Title: rplX, Large ribosomal subunit protein uL24 in Bordetella pertussis

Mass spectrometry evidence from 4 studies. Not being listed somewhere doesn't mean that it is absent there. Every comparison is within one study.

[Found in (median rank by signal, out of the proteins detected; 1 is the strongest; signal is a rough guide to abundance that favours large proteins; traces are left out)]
- cultured cells  rank 310 of 1500 (4 studies, 57 to 560)

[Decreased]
- hfq deletion vs wild type, both in iron-depleted medium [Bordetella pertussis Tohama I cultured in Steiner-Scholte medium]: 6x (n=4)
- iron-depleted vs iron-replete medium, wild type [Bordetella pertussis Tohama I cultured in Steiner-Scholte medium]: 2.3x (n=4)
- iron-depleted vs iron-replete medium, hfq mutant [Bordetella pertussis Tohama I cultured in Steiner-Scholte medium]: 15x (n=4)